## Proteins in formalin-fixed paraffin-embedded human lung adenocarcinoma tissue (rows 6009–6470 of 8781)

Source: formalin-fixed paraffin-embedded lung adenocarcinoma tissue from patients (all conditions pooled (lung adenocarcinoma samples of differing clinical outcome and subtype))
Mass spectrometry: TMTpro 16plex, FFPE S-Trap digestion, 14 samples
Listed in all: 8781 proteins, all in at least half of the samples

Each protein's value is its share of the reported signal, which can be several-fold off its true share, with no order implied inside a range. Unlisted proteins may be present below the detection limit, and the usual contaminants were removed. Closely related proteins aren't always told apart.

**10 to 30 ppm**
ABI2; ARL2BP; ATG101; BMPR2; CALCOCO1; CELSR1; CNOT8; EOGT; FKBP7; FN1.
GNA12; GNAZ; GNPTG; GPR89B; GSTM1; HEPACAM; JTB; LDHD; LILRA3; MT-ND4.
MUC13; NADK; NF2; NSMCE1; ODC1; P04745 (alpha-amylase 1); RNASE1; RNF14; SLC25A17; SLFN11.
SMAD2; SMPDL3A; TIMM8A; TNIK; TRIM29; TSKU.

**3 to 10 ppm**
AAGAB; ABCA8; ABHD15; ABHD17C; ABTB2; ACAD11; ACP3; ACSBG1; ACTMAP; ACTR5.
ACTR8; ADAM8; ADAMTS4; ADGRG1; AK6; ANK2; ANTXR2; AP1M2; AP2A2; APOO.
ARID3A; ARNT; ARRDC1; ATF7IP; ATP1B2; ATP5MJ; ATP9B; B3GLCT; B3GNT6; B4GALT4.
BBS2; BCAN; BET1; BLOC1S5; BNIP2; BOK; BOLA1; BORCS7; BORCS8; BRAF.
BSDC1; BTBD2; C19orf25; C1GALT1; C1RL; CA8; CABIN1; CADPS2; CALB2; CAMSAP1.
CARD11; CARD14; CBLL1; CCDC186; CCDC59; CCDC85B; CCDC88C; CCL20; CCNB1; CCNYL1.
CD46; CDC42BPG; CDK5RAP1; CDKN2C; CEPT1; CFHR2; CHURC1; CLASP2; CLCN6; CLDND1.
CLIC5; CLP1; CMTM6; CNDP1; CNOT7; CNTN2; COBL; COMMD8; COX17; CPXM1.
CREG1; CROCC; CRTC3; CTIF; CTU1; CUX1; CWF19L2; CYB561; CYLD; CYP4F11.
CYTH3; DAXX; DCLK2; DDX3Y; DDX59; DENND2B; DENND6A; DHRS13; DMD; DNAJC6.
DNM2; DNM3; DPAGT1; DPCD; DPP6; DPYS; DTNA; DUS2; DXO; DYNC1I1.
EBAG9; ECSIT; EFNA1; EHBP1; ELP5; EMB; EPHA4; EPHB2; EPHB4; ERCC4.
ERG28; ERI1; ESAM; ESF1; EXPH5; FAM133B; FAM13A; FEZ2; FHIP1B; FLII.
FOXA1; FPGS; FPGT; FPR1; FRZB; FTSJ1; GABARAP; GBA2; GCFC2; GCSH.
GDA; GDE1; GDF10; GIMAP7; GJA1; GLB1L2; GLE1; GLT8D1; GMEB2; GNG7.
GPAT4; GPATCH4; GPM6A; GPSM1; GRB10; GTF2H1; GTF2H3; GXYLT1; HAUS6; HKDC1.
HLA-DQB2; HMGN5; HSD17B14; HSPA6; HUS1; IGHV4-30-2; IGKV1-17; IGLC7; IGLV4-69; IPCEF1.
IRS1; ISCU; ITFG1; ITFG2; ITM2B; ITM2C; ITPKC; ITPRIP; JUNB; KAT14.
KATNA1; KDM4A; KDM5B; KIAA0513; KIF16B; KLK13; KMT2A; KMT2C; KNG1; LCK.
LGSN; LIMD2; LIMK1; LIPH; LOXL3; LRCH3; LRRC14; LRRC8C; LTBP4; MACO1.
MALSU1; MAMDC2; MAP1LC3A; MAPK7; MAPK8; MAPK9; MARCO; MARF1; MBNL1; MBP.
MCF2L; MCTP2; MED22; MERTK; METTL9; MGAT5; MGRN1; Mgu; MIEF1; MLLT1.
MMGT1; MMP28; MRPL34; MT-ATP6; MTERF4; MVB12B; MYLK2; MYORG; NAB1; NAV2.
NCCRP1; NCOA3; NDUFA4L2; NEDD1; NEPRO; NFKBIB; NFYB; NIPA2; NOPCHAP1; NR2C2.
NUDT18; NUDT8; OSBPL10; P0C7X5 (zinc finger protein 806); PABPC4L; PAEP; PAXIP1; PDF; PDIA2; PECR.
PFKFB2; PLCB1; PLCL1; PLEKHG3; PLSCR3; PNMA2; POLG; POLG2; POLR2D; POLR2M.
POMGNT2; PPP1R3G; PPP2R2D; PPP2R5B; PPP3CA; PRC1; PRG3; PRNP; PRPF40A; PRRT2.
PRSS57; PSMG3; PTEN; PUS3; PUSL1; PXMP2; PYROXD2; R3HCC1; RAB19; RAB33B.
RAB3A; RAB3IP; RABEPK; RACGAP1; RAP2A; RARRES2; RASSF5; RELL1; RHBDD2; RILPL2.
RIOK2; RIOK3; RNF185; RNF220; RNF25; RPS19BP1; RPS6KB2; RRN3; RRP36; RSRC1.
RTN2; SAMD1; SCD; SCRN3; SECISBP2L; SELENOK; SELENOO; SEMA3C; SERINC1; SF1.
SFMBT1; SFT2D3; SGPP1; SH2B1; SH2D3A; SH3BP5L; SHARPIN; SLC11A1; SLC17A5; SLC25A31.
SLC41A3; SLC43A3; SLC7A6; SLU7; SMG6; SMG7; SMPD2; SMYD2; SNTA1; SNX21.
SNX29; SP1; SPAG1; SPARCL1; SPINT1; SSC5D; SSH2; STEAP2; STEEP1; STK16.
STRA6; STX1A; STXBP4; SYNCRIP; SYNE3; SZT2; TADA3; TAF1; TAF5L; TAF9.
TANGO2; TBC1D20; TBC1D8; TBCEL; TBP; TCF12; TCF20; TCN1; TCP11L1; TFE3.
TGM4; THBS3; THTPA; TJAP1; TLE3; TLK2; TMCO3; TMEM131; TMEM160; TMEM176B.
TMEM19; TMEM201; TMEM259; TMEM94; TNFSF13; TNS2; TOM1L1; TOR1AIP1; TPBG; TPM1.
TPRKB; TRABD; TRAF6; TRAFD1; TRAPPC14; TREM1; TRIM27; TSPAN13; TSPAN3; TTC17.
TTI2; TUBG1; TUFT1; TUT7; TVP23C; TXLNG; TXNIP; TYSND1; UBE2C; UBE2E3.
UBE2F; UCK1; ULK3; UPRT; URGCP; USP16; USP54; VAMP5; VILL; VMA22.
VWA2; WDR41; WFDC2; WWC2; WWOX; ZBTB38; ZDHHC13; ZER1; ZFAND1; ZFAND6.
ZHX2; ZMYM4; ZNF24; ZNF318; ZNF346; ZNF428.